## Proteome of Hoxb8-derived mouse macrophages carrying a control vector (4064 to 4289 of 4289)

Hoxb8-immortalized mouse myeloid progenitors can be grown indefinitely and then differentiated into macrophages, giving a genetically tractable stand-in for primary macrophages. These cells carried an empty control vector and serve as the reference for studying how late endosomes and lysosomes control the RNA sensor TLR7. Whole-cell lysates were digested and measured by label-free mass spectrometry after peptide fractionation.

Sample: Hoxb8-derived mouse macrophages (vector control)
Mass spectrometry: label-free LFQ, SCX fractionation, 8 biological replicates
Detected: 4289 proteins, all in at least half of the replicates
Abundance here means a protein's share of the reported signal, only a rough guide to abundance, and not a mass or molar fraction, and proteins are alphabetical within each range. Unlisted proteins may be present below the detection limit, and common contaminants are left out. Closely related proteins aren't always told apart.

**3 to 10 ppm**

| Gene | Protein |
| --- | --- |
| Aaas | Aladin |
| Aldh1l2 | Mitochondrial 10-formyltetrahydrofolate dehydrogenase |
| Alkbh5 | RNA demethylase ALKBH5 |
| Angel2 | Protein angel homolog 2 |
| Arhgap12 | Rho GTPase-activating protein 12 |
| Arhgap39 | Rho GTPase-activating protein 39 |
| Arl15 | ADP-ribosylation factor-like protein 15 |
| Arl6 | ADP-ribosylation factor-like protein 6 |
| Bag4 | BAG family molecular chaperone regulator 4 |
| Bin3 | Bridging integrator 3 |
| Birc5 | Baculoviral IAP repeat-containing protein 5 |
| Blnk | B-cell linker protein |
| Bltp3a | Bridge-like lipid transfer protein family member 3A |
| Bola3 | BolA-like protein 3 |
| Brd9 | Bromodomain-containing protein 9 |
| Bsdc1 | BSD domain-containing protein 1 |
| C1galt1 | Glycoprotein-N-acetylgalactosamine 3-beta-galactosyltransferase 1 |
| Camsap1 | Calmodulin-regulated spectrin-associated protein 1 |
| Carnmt1 | Carnosine N-methyltransferase |
| Ccny | Cyclin-Y |
| Cd274 | Programmed cell death 1 ligand 1 |
| Cd48 | CD48 antigen |
| Cebpzos | Protein CEBPZOS |
| Cenpe | Centromere-associated protein E |
| Chaf1a | Chromatin assembly factor 1 subunit A |
| Chd8 | Chromodomain-helicase-DNA-binding protein 8 |
| Cip2a | Protein CIP2A |
| Cog8 | Conserved oligomeric Golgi complex subunit 8 |
| Coq6 | Ubiquinone biosynthesis monooxygenase COQ6, mitochondrial |
| Cpsf7 | Cleavage and polyadenylation specificity factor subunit 7 |
| Crtap | Cartilage-associated protein |
| Cstf2t | Cleavage stimulation factor subunit 2 tau variant |
| Cuedc2 | CUE domain-containing protein 2 |
| Custos | Protein CUSTOS |
| Cyp4f16 | Cytochrome P450 CYP4F16 |
| Dag1 | Dystroglycan 1 |
| Dars2 | Aspartate--tRNA ligase, mitochondrial |
| Dcaf5 | DDB1- and CUL4-associated factor 5 |
| Ddx47 | Probable ATP-dependent RNA helicase DDX47 |
| Ddx56 | Probable ATP-dependent RNA helicase DDX56 |
| Decr2 | Peroxisomal 2,4-dienoyl-CoA reductase [(3E)-enoyl-CoA-producing] |
| Def8 | Differentially expressed in FDCP 8 |
| Dennd1a | DENN domain-containing protein 1A |
| Deptor | DEP domain-containing mTOR-interacting protein |
| Dhx58 | ATP-dependent RNA helicase DHX58 |
| Dnajc21 | DnaJ homolog subfamily C member 21 |
| Dnase1l1 | Deoxyribonuclease-1-like 1 |
| Dnmbp | Dynamin-binding protein |
| Dph3 | Diphthamide biosynthesis protein 3 |
| Dtd1 | D-aminoacyl-tRNA deacylase 1 |
| Ep400 | E1A-binding protein p400 |
| Ero1b | ERO1-like protein beta |
| Eya3 | Protein phosphatase EYA3 |
| Ezh2 | Histone-lysine N-methyltransferase EZH2 |
| Fabp3 | Fatty acid-binding protein, heart |
| Fam219a | Protein FAM219A |
| Fastkd2 | FAST kinase domain-containing protein 2, mitochondrial |
| Fcho1 | F-BAR domain only protein 1 |
| Fdx2 | Ferredoxin-2, mitochondrial |
| Fggy | FGGY carbohydrate kinase domain-containing protein |
| Fkbpl | FK506-binding protein-like |
| Foxp1 | Forkhead box protein P1 |
| Galnt4 | Polypeptide N-acetylgalactosaminyltransferase 4 |
| Ggta1 | N-acetyllactosaminide alpha-1,3-galactosyltransferase |
| Gpat4 | Glycerol-3-phosphate acyltransferase 4 |
| Grk5 | G protein-coupled receptor kinase 5 |
| Grk6 | G protein-coupled receptor kinase 6 |
| Gtf2h1 | General transcription factor IIH subunit 1 |
| Gxylt1 | Glucoside xylosyltransferase 1 |
| Haus1 | HAUS augmin-like complex subunit 1 |
| Helb | DNA helicase B |
| Hide1 | Protein HIDE1 |
| Hmgcr | 3-hydroxy-3-methylglutaryl-coenzyme A reductase |
| Hps3 | BLOC-2 complex member HPS3 |
| Iba57 | Iron-sulfur cluster assembly factor IBA57, mitochondrial |
| Il1rap | Interleukin-1 receptor accessory protein |
| Ing4/Ing5 | Inhibitor of growth protein 4 |
| Ints6 | Integrator complex subunit 6 |
| Ipo11 | Importin-11 |
| Iqsec2 | IQ motif and SEC7 domain-containing protein 2 |
| Irgm2 | Immunity-related GTPase family M protein 2 |
| Irgq | Immunity-related GTPase family Q protein |
| Itgax | Integrin alpha-X |
| Itprid2 | Protein ITPRID2 |
| Katna1 | Katanin p60 ATPase-containing subunit A1 |
| Kcmf1 | E3 ubiquitin-protein ligase KCMF1 |
| Kif11 | Kinesin-like protein KIF11 |
| Kyat3 | Kynurenine--oxoglutarate transaminase 3 |
| Lpcat1 | Lysophosphatidylcholine acyltransferase 1 |
| Lsm8 | U6 snRNA-associated Sm-like protein LSm8 |
| Mad2l1 | Mitotic spindle assembly checkpoint protein MAD2A |
| Malt1 | Mucosa-associated lymphoid tissue lymphoma translocation protein 1 homolog |
| Man1b1 | Endoplasmic reticulum mannosyl-oligosaccharide 1,2-alpha-mannosidase |
| Map2k6 | Dual specificity mitogen-activated protein kinase kinase 6 |
| Map3k2 | Mitogen-activated protein kinase kinase kinase 2 |
| Mctp1 | Multiple C2 and transmembrane domain-containing protein 1 |
| Mdn1 | Midasin |
| Mindy3 | Ubiquitin carboxyl-terminal hydrolase MINDY-3 |
| Mios | GATOR2 complex protein MIOS |
| Mipep | Mitochondrial intermediate peptidase |
| Mmaa | Methylmalonic aciduria type A homolog, mitochondrial |
| Mmab | Corrinoid adenosyltransferase MMAB |
| Mocs1 | Molybdenum cofactor biosynthesis protein 1 |
| Mospd1 | Motile sperm domain-containing protein 1 |
| Mrpl4 | Large ribosomal subunit protein uL4m |
| Mrpl54 | Large ribosomal subunit protein mL54 |
| Mrps14 | Small ribosomal subunit protein uS14m |
| Myo10 | Unconventional myosin-X |
| Myo1d | Unconventional myosin-Id |
| N4bp2l1 | NEDD4-binding protein 2-like 1 |
| Naa40 | N-alpha-acetyltransferase 40 |
| Nacc1 | Nucleus accumbens-associated protein 1 |
| Naf1 | H/ACA ribonucleoprotein complex non-core subunit NAF1 |
| Nagpa | N-acetylglucosamine-1-phosphodiester alpha-N-acetylglucosaminidase |
| Nck2 | Cytoplasmic protein NCK2 |
| Nek6 | Serine/threonine-protein kinase Nek6 |
| Nelfcd | Negative elongation factor D |
| Nhlrc2 | NHL repeat-containing protein 2 |
| Nlrc4 | NLR family CARD domain-containing protein 4 |
| Noc4l | Nucleolar complex protein 4 homolog |
| Nsa2 | Ribosome biogenesis protein NSA2 homolog |
| Nsd2 | Histone-lysine N-methyltransferase NSD2 |
| Nsmce2 | E3 SUMO-protein ligase NSE2 |
| Nsun6 | tRNA (cytosine(72)-C(5))-methyltransferase NSUN6 |
| Nudt13 | NAD(P)H pyrophosphatase NUDT13, mitochondrial |
| Otud7b | OTU domain-containing protein 7B |
| Padi2 | Protein-arginine deiminase type-2 |
| Pcm1 | Pericentriolar material 1 protein |
| Pcnt | Pericentrin |
| Pde4a | 3',5'-cyclic-AMP phosphodiesterase 4A |
| Pde6d | Retinal rod rhodopsin-sensitive cGMP 3',5'-cyclic phosphodiesterase subunit delta |
| Pde8a | High affinity cAMP-specific and IBMX-insensitive 3',5'-cyclic phosphodiesterase 8A |
| Pgam2 | Phosphoglycerate mutase 2 |
| Pign | GPI ethanolamine phosphate transferase 1 |
| Pip5k1a | Phosphatidylinositol 4-phosphate 5-kinase type-1 alpha |
| Pnpla6 | Patatin-like phospholipase domain-containing protein 6 |
| Pogz | Pogo transposable element with ZNF domain |
| Pola1 | DNA polymerase alpha catalytic subunit |
| Polr1g | DNA-directed RNA polymerase I subunit RPA34 |
| Polr3d | DNA-directed RNA polymerase III subunit RPC4 |
| Pom121 | Nuclear envelope pore membrane protein POM 121 |
| Ppp2r5b | Serine/threonine-protein phosphatase 2A 56 kDa regulatory subunit beta isoform |
| Psph | Phosphoserine phosphatase |
| R3hcc1l | Coiled-coil domain-containing protein R3HCC1L |
| Ralgapa1 | Ral GTPase-activating protein subunit alpha-1 |
| Rasa2 | Ras GTPase-activating protein 2 |
| Rbck1 | RanBP-type and C3HC4-type zinc finger-containing protein 1 |
| Rbl1 | Retinoblastoma-like protein 1 |
| Recql | ATP-dependent DNA helicase Q1 |
| Retsat | All-trans-retinol 13,14-reductase |
| Rnf31 | E3 ubiquitin-protein ligase RNF31 |
| Rprd1a | Regulation of nuclear pre-mRNA domain-containing protein 1A |
| Rps6kc1 | Ribosomal protein S6 kinase delta-1 |
| Rrp9 | U3 small nucleolar RNA-interacting protein 2 |
| Seh1l | Nucleoporin SEH1 |
| Senp3 | Sentrin-specific protease 3 |
| Sephs2 | Selenide, water dikinase 2 |
| Sgk3 | Serine/threonine-protein kinase Sgk3 |
| Shc1 | SHC-transforming protein 1 |
| Shoc2 | Leucine-rich repeat protein SHOC-2 |
| Slc12a9 | Solute carrier family 12 member 9 |
| Slc16a1 | Monocarboxylate transporter 1 |
| Slc38a10 | Solute carrier family 38 member 10 |
| Smim20 | Small integral membrane protein 20 |
| Snx14 | Sorting nexin-14 |
| Sorbs1 | Sorbin and SH3 domain-containing protein 1 |
| Srcap | Snf2-related CREBBP activator protein |
| Srr | Serine racemase |
| Sting1 | Stimulator of interferon genes protein |
| Stx18 | Syntaxin-18 |
| Stx2 | Syntaxin-2 |
| Stxbp1 | Syntaxin-binding protein 1 |
| Taf10 | Transcription initiation factor TFIID subunit 10 |
| Taf9 | Transcription initiation factor TFIID subunit 9 |
| Tcp11l1 | T-complex protein 11-like protein 1 |
| Terf2ip | Telomeric repeat-binding factor 2-interacting protein 1 |
| Thnsl1 | Threonine synthase-like 1 |
| Thoc6 | THO complex subunit 6 homolog |
| Timm22 | Mitochondrial import inner membrane translocase subunit Tim22 |
| Timm23 | Mitochondrial import inner membrane translocase subunit Tim23 |
| Tlr3 | Toll-like receptor 3 |
| Tnfrsf1b | Tumor necrosis factor receptor superfamily member 1B |
| Trappc14 | Trafficking protein particle complex subunit 14 |
| Trim65 | E3 ubiquitin-protein ligase TRIM65 |
| Ttc13 | Tetratricopeptide repeat domain 13 |
| Tubgcp6 | Gamma-tubulin complex component 6 |
| Ubac1 | Ubiquitin-associated domain-containing protein 1 |
| Ubr2 | E3 ubiquitin-protein ligase UBR2 |
| Ulk3 | Serine/threonine-protein kinase ULK3 |
| Upf3b | UPF3 regulator of nonsense transcripts homolog B (yeast) |
| Usb1 | U6 snRNA phosphodiesterase 1 |
| Vps13a | Intermembrane lipid transfer protein VPS13A |
| Wdr6 | tRNA (34-2'-O)-methyltransferase regulator WDR6 |
| Xiap | E3 ubiquitin-protein ligase XIAP |
| Xpc | DNA repair protein complementing XP-C cells homolog |
| Zc2hc1a | Zinc finger C2HC domain-containing protein 1A |
| Zmiz1/Zmiz2 | Zinc finger MIZ domain-containing protein 1 |
| Zmym2 | Zinc finger MYM-type protein 2 |
| Znf830 | Zinc finger protein 830 |

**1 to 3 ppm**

| Gene name | Description |
| --- | --- |
| Ccdc127 | Coiled-coil domain-containing protein 127 |
| Fry | Protein furry homolog |
| Gcfc2 | Intron Large complex component GCFC2 |
| Gtf3c3 | General transcription factor IIIC, polypeptide 3 |
| Haus6 | HAUS augmin-like complex, subunit 6 |
| Map2k5 | Dual specificity mitogen-activated protein kinase kinase 5 |
| Map4k1 | Mitogen-activated protein kinase kinase kinase kinase 1 |
| Mkrn1 | E3 ubiquitin-protein ligase makorin-1 |
| Nab1 | NGFI-A-binding protein 1 |
| Nav1 | Neuron navigator 1 |
| Nedd1 | Protein NEDD1 |
| Nhsl2 | NHS-like protein 2 |
| Plekhg3 | Pleckstrin homology domain-containing family G member 3 |
| Pwp2 | Periodic tryptophan protein 2 homolog |
| R3hcc1 | R3H and coiled-coil domain-containing protein 1 |
| Rcl1 | RNA 3'-terminal phosphate cyclase-like protein |
| Rgs3 | Regulator of G-protein signaling 3 |
| Smg7 | Nonsense-mediated mRNA decay factor SMG7 |
| Speg | Striated muscle-specific serine/threonine-protein kinase |
| Stt3a | Dolichyl-diphosphooligosaccharide--protein glycosyltransferase subunit STT3A |
| Tada3 | Transcriptional adapter 3 |
| Tma16 | Translation machinery-associated protein 16 |
| Trim30a | Tripartite motif-containing protein 30A |
| Trip10 | Cdc42-interacting protein 4 |
| Trmt11 | tRNA (guanine(10)-N(2))-methyltransferase TRMT11 |
| Ttk | Dual specificity protein kinase TTK |
| Znf148 | Zinc finger protein 148 |